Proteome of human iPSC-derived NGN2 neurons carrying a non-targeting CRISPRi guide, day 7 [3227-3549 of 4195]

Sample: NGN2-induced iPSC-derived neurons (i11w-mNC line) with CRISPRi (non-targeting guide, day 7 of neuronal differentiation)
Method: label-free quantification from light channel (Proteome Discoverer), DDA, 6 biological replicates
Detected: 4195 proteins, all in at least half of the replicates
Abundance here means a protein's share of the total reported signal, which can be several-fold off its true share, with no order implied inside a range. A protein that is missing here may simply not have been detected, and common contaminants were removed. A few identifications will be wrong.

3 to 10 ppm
JGD-GST-DRP1_080321 [synthesized] (99999000369); Protein AAR2 homolog (AAR2) [Q9Y312]; ATP-binding cassette sub-family F member 3 (ABCF3) [Q9NUQ8]; Actin-binding LIM protein 1 (ABLIM1) [O14639]; Active breakpoint cluster region-related protein (ABR) [Q12979]; Actin, alpha cardiac muscle 1 (ACTC1) [P68032]; Gamma-adducin (ADD3) [Q9UEY8]; Adhesion G protein-coupled receptor L2 (ADGRL2) [O95490]; Glycogen debranching enzyme (AGL) [P35573]; Protein argonaute-2 (AGO2) [Q9UKV8]; 1-acyl-sn-glycerol-3-phosphate acyltransferase epsilon (AGPAT5) [Q9NUQ2]; A-kinase anchor protein 8 (AKAP8) [O43823]; Aldo-keto reductase family 1 member C2 (AKR1C2) [P52895]; Aldehyde dehydrogenase family 16 member A1 (ALDH16A1) [Q8IZ83]; Succinate-semialdehyde dehydrogenase, mitochondrial (ALDH5A1) [P51649]; Alpha-1,2-mannosyltransferase ALG9 (ALG9) [Q9H6U8]; Anaphase-promoting complex subunit 7 (ANAPC7) [Q9UJX3]; Ankyrin repeat and MYND domain-containing protein 2 (ANKMY2) [Q8IV38]; Ankyrin repeat domain-containing protein 50 (ANKRD50) [Q9ULJ7]; Anoctamin-6 (ANO6) [Q4KMQ2]; Annexin A11 (ANXA11) [P50995]; Amyloid beta precursor protein binding family B member 1 (APBB1) [O00213]; Methylthioribulose-1-phosphate dehydratase (APIP) [Q96GX9]; Brefeldin A-inhibited guanine nucleotide-exchange protein 2 (ARFGEF2) [Q9Y6D5]; AT-rich interactive domain-containing protein 2 (ARID2) [Q68CP9].
ADP-ribosylation factor-like protein 15 (ARL15) [Q9NXU5]; Isoaspartyl peptidase/L-asparaginase (ASRGL1) [Q7L266]; Activating transcription factor 7-interacting protein 1 (ATF7IP) [Q6VMQ6]; Ubiquitin-like-conjugating enzyme ATG3 (ATG3) [Q9NT62]; Phospholipid-transporting ATPase IH (ATP11A) [P98196]; ATP synthase mitochondrial F1 complex assembly factor 2 (ATPAF2) [Q8N5M1]; Attractin (ATRN) [O75882]; Bcl-2-like protein 13 (BCL2L13) [Q9BXK5]; Dual E2 ubiquitin-conjugating enzyme/E3 ubiquitin-protein ligase BIRC6 (BIRC6) [Q9NR09]; TATA-binding protein-associated factor 172 (BTAF1) [O14981]; Calcium/calmodulin-dependent protein kinase type IV (CAMK4) [Q16566]; Calpain small subunit 1 (CAPNS1) [P04632]; Coiled-coil domain-containing protein 172 (CCDC172) [P0C7W6]; Cyclin-K (CCNK) [O75909]; Vacuolar fusion protein CCZ1 homolog B (CCZ1B) [P86790]; Cadherin EGF LAG seven-pass G-type receptor 3 (CELSR3) [Q9NYQ7]; Ceramide synthase 2 (CERS2) [Q96G23]; CAP-Gly domain-containing linker protein 1 (CLIP1) [P30622]; Clathrin light chain B (CLTB) [P09497]; Carboxymethylenebutenolidase homolog (CMBL) [Q96DG6]; CCR4-NOT transcription complex subunit 10 (CNOT10) [Q9H9A5]; Conserved oligomeric Golgi complex subunit 4 (COG4) [Q9H9E3]; 2-methoxy-6-polyprenyl-1,4-benzoquinol methylase, mitochondrial (COQ5) [Q5HYK3]; Ubiquinone biosynthesis protein COQ9, mitochondrial (COQ9) [O75208]; Coronin-2A (CORO2A) [Q92828].
Cytochrome c oxidase copper chaperone (COX17) [Q14061]; Complexin-2 (CPLX2) [Q6PUV4]; Serine/threonine-protein phosphatase CPPED1 (CPPED1) [Q9BRF8]; Cleavage stimulation factor subunit 2 tau variant (CSTF2T) [Q9H0L4]; RNA polymerase II subunit A C-terminal domain phosphatase (CTDP1) [Q9Y5B0]; Cullin-4A (CUL4A) [Q13619]; CXXC-type zinc finger protein 5 (CXXC5) [Q7LFL8]; ATP-dependent RNA helicase DDX19A (DDX19A) [Q9NUU7]; ATP-dependent RNA helicase DDX3Y (DDX3Y) [O15523]; Probable ATP-dependent RNA helicase DDX47 (DDX47) [Q9H0S4]; Probable ATP-dependent RNA helicase DDX49 (DDX49) [Q9Y6V7]; ATP-dependent RNA helicase DDX54 (DDX54) [Q8TDD1]; Pre-mRNA-splicing factor ATP-dependent RNA helicase DHX16 (DHX16) [O60231]; Pre-mRNA-splicing factor ATP-dependent RNA helicase PRP16 (DHX38) [Q92620]; ATP synthase subunit s, mitochondrial (DMAC2L) [Q99766]; DNA methyltransferase 1-associated protein 1 (DMAP1) [Q9NPF5]; DnaJ homolog subfamily B member 2 (DNAJB2) [P25686]; DnaJ homolog subfamily C member 13 (DNAJC13) [O75165]; DnaJ homolog subfamily C member 2 (DNAJC2) [Q99543]; Dolichol-phosphate mannosyltransferase subunit 3 (DPM3) [Q9P2X0]; Dystrobrevin alpha (DTNA) [Q9Y4J8]; Ephrin-B1 (EFNB1) [P98172]; Ephrin-B2 (EFNB2) [P52799]; EH domain-containing protein 3 (EHD3) [Q9NZN3]; Histone-lysine N-methyltransferase EHMT1 (EHMT1) [Q9H9B1].
Eukaryotic translation initiation factor 1b (EIF1B) [O60739]; Eukaryotic translation initiation factor 4E type 2 (EIF4E2) [O60573]; Elongator complex protein 2 (ELP2) [Q6IA86]; Ectoderm-neural cortex protein 1 (ENC1) [O14682]; Ephrin type-A receptor 4 (EPHA4) [P54764]; Bifunctional epoxide hydrolase 2 (EPHX2) [P34913]; Erlin-1 (ERLIN1) [O75477]; Ethanolamine kinase 1 (ETNK1) [Q9HBU6]; Exosome complex component CSL4 (EXOSC1) [Q9Y3B2]; Exosome complex component RRP45 (EXOSC9) [Q06265]; Acyl-CoA (8-3)-desaturase (FADS1) [O60427]; Protein FAM107B (FAM107B) [Q9H098]; Protein FAM136A (FAM136A) [Q96C01]; FAST kinase domain-containing protein 5, mitochondrial (FASTKD5) [Q7L8L6]; F-box/LRR-repeat protein 20 (FBXL20) [Q96IG2]; F-box only protein 7 (FBXO7) [Q9Y3I1]; Mitochondrial fission 1 protein (FIS1) [Q9Y3D6]; Peptidyl-prolyl cis-trans isomerase FKBP10 (FKBP10) [Q96AY3]; Protein FMC1 homolog (FMC1) [Q96HJ9]; Large ribosomal subunit protein mL64 (GADD45GIP1) [Q8TAE8]; Cyclin-G-associated kinase (GAK) [O14976]; GRB10-interacting GYF protein 2 (GIGYF2) [Q6Y7W6]; PDZ domain-containing protein GIPC1 (GIPC1) [O14908]; Golgi membrane protein 1 (GOLM1) [Q8NBJ4]; GPI-anchor transamidase component GPAA1 (GPAA1) [O43292].
Glycerol-3-phosphate acyltransferase 4 (GPAT4) [Q86UL3]; G patch domain-containing protein 8 (GPATCH8) [Q9UKJ3]; Glycerol-3-phosphate dehydrogenase 1-like protein (GPD1L) [Q8N335]; Protein GREB1 (GREB1) [Q4ZG55]; Glutamate receptor-interacting protein 1 (GRIP1) [Q9Y3R0]; Genetic suppressor element 1 (GSE1) [Q14687]; Maleylacetoacetate isomerase (GSTZ1) [O43708]; Transcription initiation factor IIE subunit beta (GTF2E2) [P29084]; Glycogenin-1 (GYG1) [P46976]; E3 ubiquitin-protein ligase HECTD1 (HECTD1) [Q9ULT8]; Probable E3 ubiquitin-protein ligase HERC4 (HERC4) [Q5GLZ8]; Hypoxia-inducible factor 1-alpha inhibitor (HIF1AN) [Q9NWT6]; Huntingtin-interacting protein 1-related protein (HIP1R) [O75146]; Homer protein homolog 1 (HOMER1) [Q86YM7]; HCLS1-binding protein 3 (HS1BP3) [Q53T59]; Estradiol 17-beta-dehydrogenase 11 (HSD17B11) [Q8NBQ5]; Hydroxysteroid dehydrogenase-like protein 2 (HSDL2) [Q6YN16]; Putative heat shock protein HSP 90-alpha A4 (HSP90AA4P) [Q58FG1]; Inhibin beta E chain (INHBE) [P58166]; Integrator complex subunit 1 (INTS1) [Q8N201]; Integrator complex subunit 3 (INTS3) [Q68E01]; Integrator complex subunit 8 (INTS8) [Q75QN2]; Importin-8 (IPO8) [O15397]; Interferon regulatory factor 2-binding protein 1 (IRF2BP1) [Q8IU81]; Kelch repeat and BTB domain-containing protein 11 (KBTBD11) [O94819].
Lysine-specific demethylase 4B (KDM4B) [O94953]; KH domain-containing, RNA-binding, signal transduction-associated protein 2 (KHDRBS2) [Q5VWX1]; Kinesin-associated protein 3 (KIFAP3) [Q92845]; KRR1 small subunit processome component homolog (KRR1) [Q13601]; Ragulator complex protein LAMTOR3 (LAMTOR3) [Q9UHA4]; Ligand-dependent corepressor (LCOR) [Q96JN0]; Lipid droplet-associated hydrolase (LDAH) [Q9H6V9]; VIP36-like protein (LMAN2L) [Q9H0V9]; G-protein coupled receptor-associated protein LMBRD2 (LMBRD2) [Q68DH5]; Acyl-CoA:lysophosphatidylglycerol acyltransferase 1 (LPGAT1) [Q92604]; Alpha-2-macroglobulin receptor-associated protein (LRPAP1) [P30533]; Leucine-rich repeat flightless-interacting protein 1 (LRRFIP1) [Q32MZ4]; Leucine-rich repeat flightless-interacting protein 2 (LRRFIP2) [Q9Y608]; Leucine-rich repeat neuronal protein 1 (LRRN1) [Q6UXK5]; U6 snRNA-associated Sm-like protein LSm1 (LSM1) [O15116]; Lysosomal alpha-mannosidase (MAN2B1) [O00754]; Epididymis-specific alpha-mannosidase (MAN2B2) [Q9Y2E5]; Mitogen-activated protein kinase 9 (MAPK9) [P45984]; Microtubule-associated serine/threonine-protein kinase 1 (MAST1) [Q9Y2H9]; Acyl-coenzyme A thioesterase MBLAC2 (MBLAC2) [Q68D91]; Malonyl-CoA-acyl carrier protein transacylase, mitochondrial (MCAT) [Q8IVS2]; Guanine nucleotide exchange factor DBS (MCF2L) [O15068]; DNA replication licensing factor MCM4 (MCM4) [P33991]; Protein MEMO1 (MEMO1) [Q9Y316]; eEF1A lysine and N-terminal methyltransferase (METTL13) [Q8N6R0].
N(6)-adenosine-methyltransferase non-catalytic subunit METTL14 (METTL14) [Q9HCE5]; N(6)-adenosine-methyltransferase catalytic subunit METTL3 (METTL3) [Q86U44]; Mitochondrial fission factor (MFF) [Q9GZY8]; Multiple inositol polyphosphate phosphatase 1 (MINPP1) [Q9UNW1]; Protein AF1q (MLLT11) [Q13015]; Target of rapamycin complex subunit LST8 (MLST8) [Q9BVC4]; Corrinoid adenosyltransferase MMAB (MMAB) [Q96EY8]; Protein MON2 homolog (MON2) [Q7Z3U7]; Mitochondrial pyruvate carrier 2 (MPC2) [O95563]; Large ribosomal subunit protein uL14m (MRPL14) [Q6P1L8]; Large ribosomal subunit protein uL15m (MRPL15) [Q9P015]; Large ribosomal subunit protein uL16m (MRPL16) [Q9NX20]; Large ribosomal subunit protein uL18m (MRPL18) [Q9H0U6]; Large ribosomal subunit protein bL21m (MRPL21) [Q7Z2W9]; Large ribosomal subunit protein bL28m (MRPL28) [Q13084]; Large ribosomal subunit protein mL49 (MRPL49) [Q13405]; Small ribosomal subunit protein mS40 (MRPS18B) [Q9Y676]; Small ribosomal subunit protein mS31 (MRPS31) [Q92665]; Small ribosomal subunit protein bS6m (MRPS6) [P82932]; Phosphatidylinositol-3,5-bisphosphate 3-phosphatase MTMR2 (MTMR2) [Q13614]; Phosphatidylinositol-3,5-bisphosphate 3-phosphatase MTMR6 (MTMR6) [Q9Y217]; E3 ubiquitin-protein ligase MYCBP2 (MYCBP2) [O75592]; Myosin light chain 1/3, skeletal muscle isoform (MYL1) [P05976]; N-alpha-acetyltransferase 40 (NAA40) [Q86UY6]; N-acylethanolamine-hydrolyzing acid amidase (NAAA) [Q02083].
ATP-dependent (S)-NAD(P)H-hydrate dehydratase (NAXD) [Q8IW45]; Nectin-1 (NECTIN1) [Q15223]; Negative elongation factor C/D (NELFCD) [Q8IXH7]; Negative elongation factor E (NELFE) [P18615]; NF-X1-type zinc finger protein NFXL1 (NFXL1) [Q6ZNB6]; Nuclear transcription factor Y subunit alpha (NFYA) [P23511]; Neuroguidin (NGDN) [Q8NEJ9]; Omega-amidase NIT2 (NIT2) [Q9NQR4]; Nucleolar protein 4-like (NOL4L) [Q96MY1]; Nucleolar protein 6 (NOL6) [Q9H6R4]; U3 small nucleolar RNA-associated protein NOL7 (NOL7) [Q9UMY1]; Atrial natriuretic peptide receptor 2 (NPR2) [P20594]; Cytosolic 5'-nucleotidase 3A (NT5C3A) [Q9H0P0]; 5'-nucleotidase domain-containing protein 1 (NT5DC1) [Q5TFE4]; U8 snoRNA-decapping enzyme (NUDT16) [Q96DE0]; Diphosphoinositol polyphosphate phosphohydrolase 2 (NUDT4) [Q9NZJ9]; Nucleoporin Nup37 (NUP37) [Q8NFH4]; Nucleoporin Nup43 (NUP43) [Q8NFH3]; Nuclear pore glycoprotein p62 (NUP62) [P37198]; Protein odr-4 homolog (ODR4) [Q5SWX8]; Prolyl 3-hydroxylase OGFOD1 (OGFOD1) [Q8N543]; tRNA N6-adenosine threonylcarbamoyltransferase (OSGEP) [Q9NPF4]; Pannexin-1 (PANX1) [Q96RD7]; Alpha-parvin (PARVA) [Q9NVD7]; PAX-interacting protein 1 (PAXIP1) [Q6ZW49].
Poly(rC)-binding protein 3 (PCBP3) [P57721]; Protocadherin-1 (PCDH1) [Q08174]; Protocadherin-10 (PCDH10) [Q9P2E7]; Protocadherin gamma-B4 (PCDHGB4) [Q9UN71]; Myomegalin (PDE4DIP) [Q5VU43]; [Pyruvate dehydrogenase (acetyl-transferring)] kinase isozyme 3, mitochondrial (PDK3) [Q15120]; Putative pyridoxal-dependent decarboxylase domain-containing protein 2 (PDXDC2P) [Q6P474]; Prefoldin subunit 4 (PFDN4) [Q9NQP4]; PHD finger protein 20-like protein 1 (PHF20L1) [A8MW92]; Histone lysine demethylase PHF8 (PHF8) [Q9UPP1]; Type 1 phosphatidylinositol 4,5-bisphosphate 4-phosphatase (PIP4P1) [Q86T03]; Cytoplasmic phosphatidylinositol transfer protein 1 (PITPNC1) [Q9UKF7]; E3 ubiquitin-protein ligase Praja-2 (PJA2) [O43164]; 1-phosphatidylinositol 4,5-bisphosphate phosphodiesterase beta-4 (PLCB4) [Q15147]; Polyisoprenoid diphosphate/phosphate phosphohydrolase PLPP6 (PLPP6) [Q8IY26]; Phosphomannomutase 2 (PMM2) [O15305]; DNA-directed RNA polymerase I subunit RPA1 (POLR1A) [O95602]; DNA-directed RNA polymerase II subunit RPB3 (POLR2C) [P19387]; Serum paraoxonase/arylesterase 2 (PON2) [Q15165]; POTE ankyrin domain family member F (POTEF) [A5A3E0]; Liprin-alpha-1 (PPFIA1) [Q13136]; Liprin-alpha-2 (PPFIA2) [O75334]; Protein phosphatase 1L (PPM1L) [Q5SGD2]; Protein phosphatase 1 regulatory subunit 14B (PPP1R14B) [Q96C90]; Serine/threonine-protein phosphatase 2B catalytic subunit gamma isoform (PPP3CC) [P48454].
Serine/threonine-protein phosphatase 4 regulatory subunit 2 (PPP4R2) [Q9NY27]; Proline-rich protein PRCC (PRCC) [Q92733]; Guanine nucleotide-exchange factor SEC12 (PREB) [Q9HCU5]; cAMP-dependent protein kinase catalytic subunit beta (PRKACB) [P22694]; Protein kinase C epsilon type (PRKCE) [Q02156]; Protein arginine N-methyltransferase 6 (PRMT6) [Q96LA8]; Pre-mRNA-processing factor 39 (PRPF39) [Q86UA1]; Prostamide/prostaglandin F synthase (PRXL2B) [Q8TBF2]; PH and SEC7 domain-containing protein 2 (PSD2) [Q9BQI7]; PSME3-interacting protein (PSME3IP1) [Q9GZU8]; Proteasome assembly chaperone 2 (PSMG2) [Q969U7]; Prostaglandin F2 receptor negative regulator (PTGFRN) [Q9P2B2]; Tyrosine-protein phosphatase non-receptor type 9 (PTPN9) [P43378]; Glycogen phosphorylase, liver form (PYGL) [P06737]; Ras-related protein Rab-11A (RAB11A) [P62491]; Ras-related protein Rab-3D (RAB3D) [O95716]; Geranylgeranyl transferase type-2 subunit beta (RABGGTB) [P53611]; Rab-like protein 2B (RABL2B) [Q9UNT1]; Rab-like protein 3 (RABL3) [Q5HYI8]; Ral GTPase-activating protein subunit beta (RALGAPB) [Q86X10]; Rap1 GTPase-activating protein 2 (RAP1GAP2) [Q684P5]; Ras-related protein Rap-2a (RAP2A) [P10114]; Ras-related protein Rap-2b (RAP2B) [P61225]; Retinoblastoma-associated protein (RB1) [P06400]; Putative RNA-binding protein 15B (RBM15B) [Q8NDT2].
RNA-binding protein 6 (RBM6) [P78332]; Recombining binding protein suppressor of hairless (RBPJ) [Q06330]; Transcription factor p65 (RELA) [Q04206]; Reticulophagy regulator 2 (RETREG2) [Q8NC44]; Reticulophagy regulator 3 (RETREG3) [Q86VR2]; RAB7A-interacting MON1-CCZ1 complex subunit 1 (RIMOC1) [A6NDU8]; Regulator of microtubule dynamics protein 1 (RMDN1) [Q96DB5]; E3 ubiquitin-protein ligase RNF114 (RNF114) [Q9Y508]; E3 ubiquitin-protein ligase RNF170 (RNF170) [Q96K19]; RNA polymerase II-associated protein 1 (RPAP1) [Q9BWH6]; Ribonuclease P protein subunit p14 (RPP14) [O95059]; Ribonucleoside-diphosphate reductase subunit M2 B (RRM2B) [Q7LG56]; Ribosomal RNA-processing protein 8 (RRP8) [O43159]; RUN and FYVE domain-containing protein 1 (RUFY1) [Q96T51]; RUS family member 1 (RUSF1) [Q96GQ5]; Deoxynucleoside triphosphate triphosphohydrolase SAMHD1 (SAMHD1) [Q9Y3Z3]; Sex comb on midleg-like protein 2 (SCML2) [Q9UQR0]; Protein sidekick-1 (SDK1) [Q7Z5N4]; Protein transport protein Sec61 subunit gamma (SEC61G) [P60059]; Selenoprotein F (SELENOF) [O60613]; SH3 and PX domain-containing protein 2A (SH3PXD2A) [Q5TCZ1]; Proton myo-inositol cotransporter (SLC2A13) [Q96QE2]; Sodium/myo-inositol cotransporter (SLC5A3) [P53794]; Y+L amino acid transporter 2 (SLC7A6) [Q92536]; Sodium/calcium exchanger 2 (SLC8A2) [Q9UPR5].
Slit homolog 2 protein (SLIT2) [O94813]; Stromal membrane-associated protein 2 (SMAP2) [Q8WU79]; Signal peptide peptidase-like 2B (SPPL2B) [Q8TCT7]; Serine racemase (SRR) [Q9GZT4]; Serine/arginine-rich splicing factor 8 (SRSF8) [Q9BRL6]; Stathmin-4 (STMN4) [Q9H169]; Synaptojanin-2-binding protein (SYNJ2BP) [P57105]; Translational activator of cytochrome c oxidase 1 (TACO1) [Q9BSH4]; Protein TANC2 (TANC2) [Q9HCD6]; RISC-loading complex subunit TARBP2 (TARBP2) [Q15633]; Deoxyribonuclease TATDN1 (TATDN1) [Q6P1N9]; Transcription factor 12 (TCF12) [Q99081]; Threonine synthase-like 1 (THNSL1) [Q8IYQ7]; THO complex subunit 6 (THOC6) [Q86W42]; Complex I assembly factor TIMMDC1, mitochondrial (TIMMDC1) [Q9NPL8]; Transmembrane protein 160 (TMEM160) [Q9NX00]; Transmembrane protein 87A (TMEM87A) [Q8NBN3]; Thioredoxin-related transmembrane protein 4 (TMX4) [Q9H1E5]; TRAF2 and NCK-interacting protein kinase (TNIK) [Q9UKE5]; Mitochondrial import receptor subunit TOM34 (TOMM34) [Q15785]; TOX high mobility group box family member 4 (TOX4) [O94842]; Trafficking protein particle complex subunit 5 (TRAPPC5) [Q8IUR0]; Trafficking protein particle complex subunit 6B (TRAPPC6B) [Q86SZ2]; tRNA (guanine(26)-N(2))-dimethyltransferase (TRMT1) [Q9NXH9]; tRNA (guanine(27)-N(2))-dimethyltransferase (TRMT1L) [Q7Z2T5].
tRNA (adenine(58)-N(1))-methyltransferase non-catalytic subunit TRM6 (TRMT6) [Q9UJA5]; Hamartin (TSC1) [Q92574]; Pre-rRNA-processing protein TSR1 homolog (TSR1) [Q2NL82]; Gamma-tubulin complex component 2 (TUBGCP2) [Q9BSJ2]; Ubiquitin-conjugating enzyme E2 variant 2 (UBE2V2) [Q15819]; Ubiquitin carboxyl-terminal hydrolase 48 (USP48) [Q86UV5]; U3 small nucleolar RNA-associated protein 15 homolog (UTP15) [Q8TED0]; U3 small nucleolar RNA-associated protein 18 homolog (UTP18) [Q9Y5J1]; Something about silencing protein 10 (UTP3) [Q9NQZ2]; Vesicle transport through interaction with t-SNAREs homolog 1B (VTI1B) [Q9UEU0]; WD repeat-containing protein 46 (WDR46) [O15213]; WD repeat-containing protein 75 (WDR75) [Q8IWA0]; Serine/threonine-protein kinase WNK1 (WNK1) [Q9H4A3]; Pre-mRNA-splicing regulator WTAP (WTAP) [Q15007]; Y-box-binding protein 3 (YBX3) [P16989]; Tyrosine-protein kinase Yes (YES1) [P07947]; ATP-dependent zinc metalloprotease YME1L1 (YME1L1) [Q96TA2]; Zinc finger protein ZFP2 (ZFP2) [Q6ZN57]; E3 ubiquitin-protein ligase ZFP91 (ZFP91) [Q96JP5]; Zinc finger TRAF-type-containing protein 1 (ZFTRAF1) [P0DTL6]; Zinc finger CCCH-type with G patch domain-containing protein (ZGPAT) [Q8N5A5]; Zinc finger protein 423 (ZNF423) [Q2M1K9]; Zinc finger protein ZPR1 (ZPR1) [O75312].